**Pseudomonas aeruginosa Adenine phosphoribosyltransferase (apt)**

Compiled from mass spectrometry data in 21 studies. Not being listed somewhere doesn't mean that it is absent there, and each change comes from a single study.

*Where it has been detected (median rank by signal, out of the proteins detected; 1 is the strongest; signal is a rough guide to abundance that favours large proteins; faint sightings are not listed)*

  cultured cells (Pseudomonas aeruginosa with Pseudomonas phage WCHPA-P1)  no. 1100 of 3400 (1 study)
  cultured cells  no. 1200 of 2700 (18 studies, middle half 1100 to 1500)
  cultured cells (Pseudomonas aeruginosa with Pseudomonas phage phiKZ)  no. 1300 of 3000 (2 studies, 740 to 1900)
  intracellular in epithelial cells (Pseudomonas aeruginosa with Homo sapiens)  no. 2600 of 4200 (1 study)

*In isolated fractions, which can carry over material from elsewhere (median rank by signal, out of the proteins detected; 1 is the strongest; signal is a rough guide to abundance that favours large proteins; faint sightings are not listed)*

  cultured cells, extracellular vesicles  no. 240 of 1800 (1 study)